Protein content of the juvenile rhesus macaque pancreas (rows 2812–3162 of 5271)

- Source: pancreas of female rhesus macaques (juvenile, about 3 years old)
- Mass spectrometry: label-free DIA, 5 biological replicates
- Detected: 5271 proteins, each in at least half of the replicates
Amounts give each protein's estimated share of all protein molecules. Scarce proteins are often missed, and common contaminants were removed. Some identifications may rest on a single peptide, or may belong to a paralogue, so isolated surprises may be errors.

Semaphorin-4B (SEMA4B) [F7HP57]: 13 ppm, found in 3 of 5; 2-oxoadipate dehydrogenase complex component E1 (DHTKD1) [H9F6N8]: 13 ppm; Mitochondrial-processing peptidase subunit alpha (PMPCA) [F7DRX8]: 13 ppm; A0A1D5QCE9: 13 ppm; Succinate dehydrogenase complex assembly factor 4 (SMAP1) [F6TGS4]: 13 ppm, found in 4 of 5; A0A1D5QP88: 13 ppm; Leucine-rich repeat-containing protein 40 (LRRC40) [F6T4T3]: 13 ppm; Fibulin-5 (FBLN5) [A0A1D5RJX9]: 13 ppm; A0A1D5Q2D7: 13 ppm; F6QES9: 13 ppm; A0A1D5QNP1: 13 ppm; unspecific monooxygenase (CYP2C18) [F7AQ36]: 13 ppm; F6WB73: 13 ppm; Ribonucleoprotein PTB-binding 1 (RAVER1) [F6TPA3]: 13 ppm; Choline transporter-like protein (SLC44A1) [A0A1D5Q3K6]: 13 ppm; Hexokinase-2 (HK2) [F6Y855]: 13 ppm; ER membrane protein complex subunit 3 (EMC3) [G7MKR4]: 13 ppm; NADP-retinol dehydrogenase (EGK_11058) [G7NN76]: 13 ppm; HCLS1-binding protein 3 (HS1BP3) [H9EXH5]: 13 ppm; A0A1D5QFG2: 13 ppm; G protein-coupled receptor 89A (GPR89A) [F7D013]: 13 ppm; Protein diaphanous homolog 1 (DIAPH1) [F6S188]: 13 ppm; Pyruvate kinase (EGK_17651) [G7MY48]: 13 ppm; MKI67 FHA domain-interacting nucleolar phosphoprotein (NIFK) [G7NB31]: 13 ppm, found in 4 of 5; Splicing factor 45 (RBM17) [F6UDK4]: 13 ppm; Large ribosomal subunit protein mL53 (MRPL53) [G7NAE4]: 13 ppm; A0A1D5QKY0: 13 ppm; Spliceosome associated factor 3, U4/U6 recycling protein (SART3) [A0A1D5QID9]: 13 ppm; Pre-mRNA-splicing factor RBM22 (RBM22) [A0A1D5RB86]: 13 ppm; F7CVA5: 13 ppm.
A0A1D5Q5U2: 13 ppm; MHC class I antigen (Mamu-A) [D8WRK2]: 13 ppm; NECAP endocytosis associated 2 (NECAP2) [F7G2X8]: 13 ppm; Acyl-coenzyme A thioesterase MBLAC2 (MBLAC2) [H9YVK9]: 13 ppm; ATPase H+ transporting accessory protein 1 (ATP6AP1) [I2CYP6]: 13 ppm; Transcobalamin 1 (TCN1) [F6Z770]: 13 ppm, found in 3 of 5; A0A1D5QQ67: 13 ppm; Mitochondrial disaggregase (CLPB) [F7A045]: 13 ppm; Ubiquitin-like domain-containing CTD phosphatase 1 (UBLCP1) [F6VI02]: 13 ppm; Dual specificity protein phosphatase 23 (DUSP23) [F7HEX0]: 13 ppm; Large ribosomal subunit protein uL29m (MRPL47) [F6ZQ94]: 13 ppm; Ribose-phosphate pyrophosphokinase 1 (PRPS1) [H9FX80]: 13 ppm; Potassium voltage-gated channel subfamily A regulatory beta subunit 3 (TRAPPC1) [F6Z280]: 13 ppm; A0A1D5R0S2: 13 ppm; Rho GTPase-activating protein 17 (ARHGAP17) [A0A1D5Q9C2]: 13 ppm; A0A1D5QAW8: 13 ppm; A0A1D5R4B0: 13 ppm; Apolipoprotein C-II (APOC2) [G7NMB2]: 13 ppm; Uncharacterized protein (EGK_19943) [G7N2N9]: 13 ppm; DENN domain containing 10 (DENND10) [H9EVJ4]: 13 ppm; Epidermal growth factor receptor substrate 15-like 1 (EPS15L1) [A0A1D5QFR2]: 13 ppm; Occludin (OCLN) [F7GZ00]: 13 ppm; Small nuclear ribonucleoprotein polypeptide B2 (SNRPB2) [F7GH69]: 13 ppm; RNA helicase (MOV10) [F6R5B1]: 13 ppm; Large ribosomal subunit protein bL28m (MRPL28) [F6Y8S5]: 13 ppm; Cytokine-like nuclear factor N-PAC (GLYR1) [F6X5H3]: 13 ppm; A0A1D5Q2M3: 13 ppm; Coiled-coil domain-containing protein 22 (CCDC22) [G7NR97]: 13 ppm; Stomatin (EGK_07364) [G7NG13]: 13 ppm; BRISC and BRCA1-A complex member 2 (BABAM2) [F7BAG5]: 13 ppm.
A0A1D5QDQ6: 13 ppm, found in 4 of 5; Phosphopantothenate--cysteine ligase (EGK_00637) [G7MGC6]: 12 ppm; Lipase maturation factor (LMF1) [H9F3T5]: 12 ppm; Guanine nucleotide-binding protein subunit gamma (GNG10) [A0A1D5RGW5]: 12 ppm; Chromobox 3 (CBX3) [A0A1D5R706]: 12 ppm; Cytosolic Fe-S cluster assembly factor NUBP1 (NUBP1) [F7BT11]: 12 ppm; Malonyl-CoA-acyl carrier protein transacylase, mitochondrial (MCAT) [F6SUC4]: 12 ppm, found in 4 of 5; C4b-binding protein alpha chain (C4BPA) [F6RNZ2]: 12 ppm; F7HKR1: 12 ppm; 1-acyl-sn-glycerol-3-phosphate acyltransferase epsilon (AGPAT5) [F6ZYV3]: 12 ppm; Coiled-coil domain containing 6 (CCDC6) [A0A1D5RKH8]: 12 ppm, found in 4 of 5; Acetoacetyl-CoA synthetase (EGK_04344) [G7N6B3]: 12 ppm; Syntaxin-binding protein 3 (EGK_01033) [G7MIC5]: 12 ppm; MAGUK p55 subfamily member 6 (PALS2) [F7CCP1]: 12 ppm; Sec1 family domain containing 2 (SCFD2) [F7H4G0]: 12 ppm; BRI3-binding protein (BRI3BP) [F7CM78]: 12 ppm, found in 4 of 5; F7GVL8: 12 ppm; SNW domain-containing protein 1 (SNW1) [F7GT85]: 12 ppm; peptidylprolyl isomerase (AIP) [F7H7B6]: 12 ppm; Golgin subfamily A member 5 (GOLGA5) [F6U7C5]: 12 ppm; Inositol hexakisphosphate and diphosphoinositol-pentakisphosphate kinase (PPIP5K2) [A0A1D5Q532]: 12 ppm; Transcription initiation factor IIB (GTF2B) [F7HU28]: 12 ppm; Conserved oligomeric Golgi complex subunit 3 (COG3) [H9F9Q4]: 12 ppm; RAP1 GTPase activating protein 2 (RAP1GAP2) [A0A1D5RJB0]: 12 ppm, found in 4 of 5; A0A1D5R044: 12 ppm, found in 4 of 5; CCR4-NOT transcription complex subunit 11 (CNOT11) [F6RQB9]: 12 ppm; G7MIC8: 12 ppm; A0A1D5QWP0: 12 ppm; A0A1D5Q0P9: 12 ppm; Golgi phosphoprotein 3-like (GOLPH3L) [F7B4L7]: 12 ppm.
Thioredoxin-related transmembrane protein 2 (TMX2) [A0A1D5Q7I0]: 12 ppm; Transmembrane 9 superfamily member (CHMP4A) [F7EHH2]: 12 ppm; Biogenesis of lysosome-related organelles complex 1 subunit 3 (BLOC1S3) [F6U731]: 12 ppm, found in 4 of 5; F7HKB4: 12 ppm, found in 4 of 5; A0A1D5QE57: 12 ppm, found in 4 of 5; medium-chain acyl-CoA ligase (ACSM5) [F7EK65]: 12 ppm; LIM domain 7 (LMO7) [F7BN49]: 12 ppm; Mitochondrial ribosomal protein S28 (MRPS28) [F6Z4T0]: 12 ppm, found in 4 of 5; Essential for reactive oxygen species protein (CYBC1) [A0A1D5R482]: 12 ppm, found in 4 of 5; Flotillin (FLOT1) [G7MRG3]: 12 ppm; Switch-associated protein 70 (SWAP70) [F7HJZ8]: 12 ppm; Laminin subunit alpha-5 (EGK_02217) [G7N495]: 12 ppm, found in 4 of 5; F7EEB8: 12 ppm; A0A1D5QDZ5: 12 ppm, found in 4 of 5; A0A1D5Q1Z4: 12 ppm; TBC1 domain family member 8B (EGK_20793) [G7NSX1]: 12 ppm; Conserved oligomeric Golgi complex subunit 2 (COG2) [F6TLS1]: 12 ppm; Microfibril associated protein 1 (MFAP1) [G7MX16]: 12 ppm; F7H529: 12 ppm; Calcium dependent secretion activator (CADPS) [A0A1D5Q8K9]: 12 ppm; Synaptosomal-associated protein 29 (SNAP29) [F6UFJ7]: 12 ppm; Histamine N-methyltransferase (HNMT) [I0FKM0]: 12 ppm; Cullin-4B (EGK_20888) [G7NRB7]: 12 ppm; RNA polymerase II-associated protein 3 (RPAP3) [F6QTD8]: 12 ppm; Peroxisomal biosis factor 11 beta (PEX11B) [F7GPR9]: 12 ppm, found in 4 of 5; RRM domain-containing protein (EGK_06290) [F6SSD3]: 12 ppm; ubiquitinyl hydrolase 1 (USP39) [F6ZVX7]: 12 ppm; RUN and FYVE domain-containing protein 1 (RUFY1) [F6ZZA8]: 12 ppm; non-specific serine/threonine protein kinase (MINK1) [A0A1D5Q0J9]: 12 ppm; Methionine synthase (MTR) [F6T0P5]: 12 ppm.
Arylsulfatase B (ARSB) [A0A1D5RJP5]: 12 ppm; F6PWV4: 12 ppm, found in 4 of 5; G7N8I5: 12 ppm; CWF19-like protein 1 (CWF19L1) [F6X973]: 12 ppm; F6TWW6: 12 ppm; A0A1D5Q5K4: 12 ppm, found in 3 of 5; DmX-like protein 1 (DMXL1) [F7ACD2]: 12 ppm; CDC42 effector protein 4 (CDC42EP4) [F7F354]: 12 ppm, found in 3 of 5; peptidyl-tRNA hydrolase (PTRHD1) [F7ACR1]: 12 ppm; CCR4-NOT transcription complex subunit 10 (CNOT10) [I0FLB2]: 12 ppm; RNA binding motif protein 19 (RBM19) [A0A1D5R518]: 12 ppm, found in 3 of 5; Methylthioribulose-1-phosphate dehydratase (APIP) [F7HS49]: 12 ppm; Transmembrane glycoprotein NMB (GPNMB) [F7E7X4]: 12 ppm; RNA guanine-7 methyltransferase activating subunit (FAM103A1) [F6SCC9]: 12 ppm; Platelet-activating factor acetylhydrolase IB subunit alpha2 (PAFAH1B2) [F6WXP0]: 12 ppm; Carbonic anhydrase (CA8) [F7HSA2]: 12 ppm; Guanine nucleotide-binding protein subunit gamma (GNG7) [F7BB02]: 12 ppm, found in 4 of 5; Ral GTPase-activating protein subunit beta (RALGAPB) [A0A1D5QJA8]: 12 ppm; COP9 signalosome complex subunit 3 (COPS3) [G7NJ13]: 12 ppm; F6ZZM5: 12 ppm; Prolow-density lipoprotein receptor-related protein 1 (EGK_03827) [G7N7F0]: 12 ppm; Ubiquitin-protein ligase E3A (UBE3A) [A0A1D5QFU7]: 12 ppm; ATP-binding cassette sub-family D member 3 (ABCD3) [A0A1D5QNR9]: 12 ppm; Coatomer subunit zeta (COPZ2) [F6T427]: 12 ppm; Large ribosomal subunit protein mL64 (GADD45GIP1) [G7NLC5]: 12 ppm; Lysophosphatidic acid phosphatase type 6 (ACP6) [F6PJQ1]: 12 ppm; ATP-dependent DNA helicase (RECQL) [F7G353]: 12 ppm; Mevalonate kinase (MVK) [F6UC44]: 12 ppm; Methylated-DNA--protein-cysteine methyltransferase (MGMT) [F7B443]: 12 ppm; A0A1D5Q693: 12 ppm.
Zinc finger protein ZPR1 (ZPR1) [F6WX57]: 12 ppm; N-acetylglucosamine-6-phosphate deacetylase (TBC1D24) [F6TFR5]: 12 ppm; tRNA (cytosine(34)-C(5))-methyltransferase (NSUN2) [F6XQN4]: 12 ppm; Eukaryotic peptide chain release factor GTP-binding subunit ERF3B (EGK_20513) [G7NRG2]: 12 ppm, found in 4 of 5; Transcription elongation regulator 1 (TCERG1) [A0A1D5Q9H3]: 12 ppm; MAGUK p55 subfamily member 7 (EGK_19547) [G7N1S8]: 12 ppm; CUB domain containing protein 1 (CDCP1) [F6TPM5]: 12 ppm; Protein deacetylase HDAC6 (EGK_20470) [G7NR76]: 12 ppm; Diphosphomevalonate decarboxylase (MVD) [F7D4H8]: 12 ppm; Prefoldin subunit 3 (VBP1) [F6WUT9]: 12 ppm; Signal transducer and activator of transcription (STAT3) [F7G8G5]: 12 ppm; A0A1D5RL09: 12 ppm; A0A1D5QDE8: 12 ppm, found in 4 of 5; Nucleolar protein 1 (NOP2) [A0A1D5Q3S2]: 12 ppm; F7GF55: 12 ppm; Mitochondrial intermediate peptidase (MIPEP) [A0A1D5R1X3]: 12 ppm; Phosphoglucomutase 5 (PGM5) [F7HU87]: 12 ppm; Activating signal cointegrator 1 complex subunit 3 (ASCC3) [F6X804]: 12 ppm; Arachidonate 15-lipoxygenase (ALOX15) [F7EPQ4]: 12 ppm; CRIB domain-containing protein (EGK_03017) [G7N3S8]: 12 ppm, found in 4 of 5; Sialate O-acetylesterase (SIAE) [F6THI3]: 12 ppm; AP-3 complex subunit sigma-1 (AP3S1) [F6QF98]: 12 ppm; Transmembrane p24 trafficking protein 1 (TMED1) [F7GWE0]: 12 ppm, found in 4 of 5; F7ACM0: 12 ppm; A0A1D5RHY7: 12 ppm; Claudin (CLDN7) [A0A1D5RHW0]: 12 ppm; CAP-Gly domain-containing protein (EGK_04303) [G7N627]: 12 ppm; Actin binding LIM protein 1 (ABLIM1) [A0A1D5QGW6]: 12 ppm; NAD-capped RNA hydrolase NUDT12 (NUDT12) [F7H9P5]: 12 ppm; Protein O-linked-mannose beta-1,4-N-acetylglucosaminyltransferase 2 (POMGNT2) [G7MIX1]: 12 ppm.
Maleylacetoacetate isomerase (EGK_18415) [G7MYW4]: 12 ppm, found in 3 of 5; A0A1D5Q8Z2: 12 ppm, found in 4 of 5; F6TVW3: 12 ppm; F7D7T3: 12 ppm; Endophilin-B1 (SH3GLB1) [A0A1D5Q796]: 12 ppm; Serine/threonine-protein kinase TAO3 (EGK_04242) [G7N5S1]: 12 ppm; Sedoheptulokinase (EGK_08023) [G7NHV6]: 12 ppm, found in 4 of 5; Protein argonaute-2 (AGO2) [A0A1D5Q8I3]: 12 ppm; alpha-1,2-Mannosidase (MAN1A1) [F6YY29]: 12 ppm; A0A1D5QJY8: 12 ppm; Ribonucleases P/MRP protein subunit POP1 (EGK_19156) [G7MZU4]: 12 ppm; E3 ubiquitin-protein ligase ZNRF2 (ZNRF2) [F7E8G6]: 12 ppm; Coiled-coil domain-containing protein 43 (CCDC43) [F6TL42]: 12 ppm; A0A1D5R4E3: 12 ppm; Vesicle associated membrane protein 3 (VAMP3) [F6YMH2]: 12 ppm, found in 4 of 5; A0A1D5R1H3: 12 ppm; Optic atrophy 3 protein isoform b (OPA3) [I2CXP2]: 12 ppm; Cytochrome c oxidase assembly factor 7 (C1orf163) [G7MH09]: 12 ppm; Alpha-1,3-glucosyltransferase (ALG6) [F6XRM0]: 12 ppm; Mitochondrial import receptor subunit TOM22 homolog (TOMM22) [F6YG80]: 12 ppm; F7HPR8: 12 ppm, found in 4 of 5; Small ribosomal subunit protein mS27 (MRPS27) [A0A1D5R0Z4]: 12 ppm; Protein activator of interferon induced protein kinase EIF2AK2 (PRKRA) [F6WMP8]: 11 ppm; Catenin delta 2 (CTNND2) [F7F965]: 11 ppm, found in 4 of 5; F7HPF0: 11 ppm; AP-1 complex subunit mu-2 (AP1M2) [H9H3V4]: 11 ppm, found in 3 of 5; A0A1D5QAG2: 11 ppm; Protein misato homolog 1 (LOC717842) [F6R281]: 11 ppm; Myb-binding protein 1A (EGK_08042) [G7NHX2]: 11 ppm; Neudesin (NENF) [F6UN10]: 11 ppm.
Ribose-5-phosphate isomerase (RPIA) [F7H8C8]: 11 ppm; F6QPG9: 11 ppm; Pro-apoptotic WT1 regulator (PAWR) [F6WI71]: 11 ppm; F7FXP9: 11 ppm; Carboxypeptidase (CTSA) [A0A1D5QXD6]: 11 ppm; Phosphoinositide 3-kinase regulatory subunit 4 (PIK3R4) [H9FTP6]: 11 ppm, found in 4 of 5; Cleavage stimulation factor subunit 2 (CSTF2) [A0A1D5QUW9]: 11 ppm; Acireductone dioxygenase (ADI1) [F6QS54]: 11 ppm; A0A1D5R5G0: 11 ppm; 26S proteasome non-ATPase regulatory subunit 10 (PSMD10) [A0A1D5QZ92]: 11 ppm; Rab3 GTPase-activating protein catalytic subunit (RAB3GAP1) [F7G2M3]: 11 ppm; Polypeptide N-acetylgalactosaminyltransferase (GALNT12) [F7BMV2]: 11 ppm; Dipeptidyl peptidase 1 (CTSC) [F7H3F1]: 11 ppm; Rab-like protein 3 (RABL3) [G7MKF5]: 11 ppm; Host cell factor 1 (EGK_21094) [G7NSK6]: 11 ppm; 55 kDa erythrocyte membrane protein (MPP1) [F6W130]: 11 ppm; TNF receptor-associated factor 6 (TRAF6) [B6CJY5]: 11 ppm, found in 4 of 5; Calcium homeostasis endoplasmic reticulum protein (CHERP) [F7GVS3]: 11 ppm; A0A1D5QMJ9: 11 ppm; plus-end-directed kinesin ATPase (KIF1B) [A0A1D5Q8T4]: 11 ppm; E3 SUMO-protein ligase RanBP2 (EGK_05659) [G7NAW0]: 11 ppm; Sorting nexin-11 (SNX11) [F7BF03]: 11 ppm, found in 3 of 5; V-type proton ATPase subunit D (ATP6V1D) [F7EFE2]: 11 ppm; C-Jun-amino-terminal kinase-interacting protein 4 (SPAG9) [F6YGG7]: 11 ppm; Myosin VC (MYO5C) [A0A1D5QQV9]: 11 ppm; Putative pre-mRNA-splicing factor ATP-dependent RNA helicase DHX32 (DHX32) [F7ERZ7]: 11 ppm; Large ribosomal subunit protein mL44 (MRPL44) [F7HSW7]: 11 ppm; Mitochondrial Rho GTPase (RHOT2) [F6RI93]: 11 ppm; Histone-lysine N-methyltransferase SETMAR (SETMAR) [F7DVN6]: 11 ppm; A0A1D5QJS5: 11 ppm, found in 4 of 5.
Family with sequence similarity 8 member A1 (FAM8A1) [F6V9F3]: 11 ppm; Paxillin (PXN) [A0A1D5RC46]: 11 ppm; Rho-associated protein kinase 1 (EGK_09570) [G7NKG1]: 11 ppm; Exportin-7 (XPO7) [H9EP24]: 11 ppm; WAS protein family homolog 1 (WASH1) [G7NAZ7]: 11 ppm; A0A1D5QIE9: 11 ppm; RWD domain containing 4 (RWDD4) [A0A1D5QC45]: 11 ppm; Ras GTPase-activating protein 1 (RASA1) [A0A1D5QSU8]: 11 ppm, found in 4 of 5; E3 ubiquitin-protein ligase AMFR (AMFR) [H9FSX0]: 11 ppm; Protein arginine methyltransferase NDUFAF7 (NDUFAF7) [F7GTQ7]: 11 ppm; F7A818: 11 ppm; Peptide-N(4)-(N-acetyl-beta-glucosaminyl)asparagine amidase (NGLY1) [F6WC45]: 11 ppm; Perilipin (PLIN1) [F7F3E9]: 11 ppm, found in 3 of 5; ATP-binding cassette sub-family B member 6 (ATG9A) [F7B1Z6]: 11 ppm; A0A1D5QUI3: 11 ppm, found in 4 of 5; Na(+)/H(+) exchange regulatory cofactor NHE-RF3 (PDZK1) [F7CZY3]: 11 ppm; COMM domain containing 8 (COMMD8) [A0A1D5Q369]: 11 ppm; Protein CGI-301 (EGK_02495) [G7N515]: 11 ppm; Serine--tRNA ligase, mitochondrial (SARS2) [H9EXI9]: 11 ppm; ITPR interacting domain containing 2 (ITPRID2) [A0A1D5Q1Q4]: 11 ppm; A0A1D5QU46: 11 ppm; Tyrosine-protein kinase receptor (EGK_10008) [G7NN77]: 11 ppm; A0A1D5RG16: 11 ppm; UDP-N-acetylglucosamine transferase subunit ALG14 (EGK_00991) [G7MI41]: 11 ppm; Casein kinase II subunit alpha (EGK_12841) [G7NPW2]: 11 ppm, found in 4 of 5; Tubulin-folding cofactor B (EGK_10515) [G7NMT4]: 11 ppm; Telomeric repeat-binding factor 2 (TERF2) [F6TW69]: 11 ppm; Protein phosphatase 1F (PPM1F) [F7GFC1]: 11 ppm; G7MJ16: 11 ppm; Vacuolar protein sorting-associated protein 18 homolog (VPS18) [F7G761]: 11 ppm.
GTPase, IMAP family member 4 (GIMAP4) [F6W7B1]: 11 ppm; N-alpha-acetyltransferase 20 (NAA20) [G7N327]: 11 ppm, found in 4 of 5; Rab GTPase-activating protein 1 (RABGAP1) [G7NFU3]: 11 ppm; Lactotransferrin (LTF) [F7BYZ5]: 11 ppm; ATP binding cassette subfamily A member 8 (ABCA8) [A0A1D5QKQ4]: 11 ppm; Protein kinase C and casein kinase substrate in neurons 3 (PACSIN3) [G7NDG4]: 11 ppm; Nucleoplasmin-3 (NPM3) [G7N0Z5]: 11 ppm; Alkylglycerone-phosphate synthase (AGPS) [F6TGL3]: 11 ppm; Sorting nexin-27 (SNX27) [F7CIG2]: 11 ppm; Homeodomain interacting protein kinase 1 (OLFML3) [F7FB04]: 11 ppm, found in 4 of 5; A0A1D5RJ26: 11 ppm; COP9 signalosome complex subunit 7a (COPS7A) [F6X4K2]: 11 ppm; Protein Niban 2 (NIBAN2) [F6RB06]: 11 ppm; Serine/threonine-protein phosphatase 2A 55 kDa regulatory subunit B (PPP2R2A) [A0A1D5Q7K8]: 11 ppm; long-chain-fatty-acid--CoA ligase (ACSL4) [F6Z9U8]: 11 ppm; F7HI13: 11 ppm; ADF-H domain-containing protein (EGK_10595) [G7NNK6]: 11 ppm; U4/U6 small nuclear ribonucleoprotein Prp4 (PRPF4) [F6TT47]: 11 ppm; Armadillo repeat-containing protein 8 (ARMC8) [A0A1D5Q324]: 11 ppm; Acyl-coenzyme A oxidase (ACOX1) [F7D4I7]: 11 ppm; Short chain dehydrogenase/reductase family 39U member 1 (SDR39U1) [F6YM95]: 11 ppm; Nucleoporin 205 (NUP205) [A0A1D5Q852]: 11 ppm; Conserved oligomeric Golgi complex subunit 4 (COG4) [H9ESY2]: 11 ppm; Neural cell adhesion molecule 1 (NCAM1) [A0A1D5Q8J7]: 11 ppm; A0A1D5Q043: 11 ppm; Endoplasmic reticulum-Golgi intermediate compartment protein (ERGIC1) [F6V773]: 11 ppm; Transmembrane protein 201 (TMEM201) [I2CWL5]: 11 ppm; Enhancer of mRNA-decapping protein 4 (EDC4) [F7HN31]: 11 ppm; 2',3'-cyclic-nucleotide 3'-phosphodiesterase (CNP) [A0A1D5R6V1]: 11 ppm; GH3 domain-containing protein (EGK_08730) [G7NIK8]: 11 ppm.
F6UW16: 11 ppm; A0A1D5QF55: 11 ppm; Fibronectin type III domain-containing protein 3B (FNDC3B) [F6Z4C0]: 11 ppm; ADP-ribosylhydrolase ARH1 (ADPRH) [F6REF0]: 11 ppm; F6TFA1: 11 ppm; Syntaxin-18 (STX18) [A0A1D5Q630]: 11 ppm; Syntaxin binding protein 2 (STXBP2) [A0A1D5R1L5]: 11 ppm; Activating signal cointegrator 1 (TRIP4) [F6YS99]: 11 ppm; Kininogen 1 (KNG1) [A0A1D5RJ77]: 11 ppm; Sulfhydryl oxidase (QSOX2) [F7AGY8]: 11 ppm; A0A1D5Q8U3: 11 ppm; Calcium-transporting ATPase (ATP2B4) [F7HU61]: 11 ppm; F7ESS2: 11 ppm; A0A1D5Q4D0: 11 ppm; NADH:ubiquinone oxidoreductase complex assembly factor 8 (NDUFAF8) [G7NH88]: 11 ppm; Rho guanine nucleotide exchange factor 1 (ARHGEF1) [A0A1D5Q866]: 11 ppm; FACT complex subunit (SUPT16H) [G7MWS8]: 11 ppm; F7HGX9: 11 ppm; Splicing regulatory glutamic acid and lysine rich protein 1 (SREK1) [F7GRE7]: 11 ppm; Disintegrin and metalloproteinase domain-containing protein 10 (EGK_17531) [G7MXJ7]: 11 ppm; F7BR59: 11 ppm; Nuclear pore membrane glycoprotein 210 (NUP210) [H9YVA8]: 11 ppm; A0A1D5R436: 11 ppm; Uridine-cytidine kinase (UCKL1) [F6Q8Q4]: 11 ppm; ER membrane protein complex subunit 4 (EMC4) [F7EP33]: 11 ppm; tRNA (guanine(6)-N(2))-methyltransferase THUMP3 (THUMPD3) [H9FSL6]: 11 ppm, found in 3 of 5; GATA-type domain-containing protein (EGK_10361) [G7NNH1]: 11 ppm, found in 4 of 5; A0A1D5QQI5: 11 ppm, found in 4 of 5; Small ribosomal subunit protein bS6m (MRPS6) [H9FYL5]: 11 ppm; A0A1D5QCP1: 11 ppm.
Gamma-glutamylaminecyclotransferase (GGACT) [F7GFS1]: 11 ppm; 6-pyruvoyl tetrahydrobiopterin synthase (PTS) [F7DZN4]: 11 ppm; Microtubule-associated protein 1S (MAP1S) [F7GCT2]: 11 ppm; Protein phosphatase methylesterase 1 (PPME1) [F7HS20]: 10 ppm; ADP-ribosylation factor-related protein 1 (ARFRP1) [G7N417]: 10 ppm; EARP and GARP complex-interacting protein 1 (EGK_05023) [G7NB79]: 10 ppm; RAP1 GTPase activating protein (RAP1GAP) [A0A1D5Q6S0]: 10 ppm; DNA topoisomerase 2 (TOP2B) [A0A1D5R7M0]: 10 ppm; Signal transducer and activator of transcription (STAT2) [F6R1P6]: 10 ppm; E3 ubiquitin-protein ligase RNF170 (RNF170) [G7MZ83]: 10 ppm; Scaffold attachment factor B (SAFB) [A0A1D5QFS4]: 10 ppm; Acyl-coenzyme A thioesterase THEM4 (THEM4) [F7CSA1]: 10 ppm; Serum amyloid A protein (SAA4) [F6V9Q5]: 10 ppm; Glutathione S-transferase (GSTM3) [F7H5D7]: 10 ppm; Forkhead box protein K1 (FOXK1) [F6WXZ2]: 10 ppm; Mannosyltransferase (PIGB) [F7GTH1]: 10 ppm; Ig-like domain-containing protein (EGK_18630) [G7MWW4]: 10 ppm; A0A1D5QU54: 10 ppm; WAS/WASL-interacting protein family member 2 (WIPF2) [G7NI88]: 10 ppm; FAD-dependent oxidoreductase domain-containing protein 1 (FOXRED1) [G7NCY5]: 10 ppm, found in 4 of 5; ArfGAP with dual PH domains 1 (ADAP1) [A0A1D5R1L7]: 10 ppm, found in 3 of 5.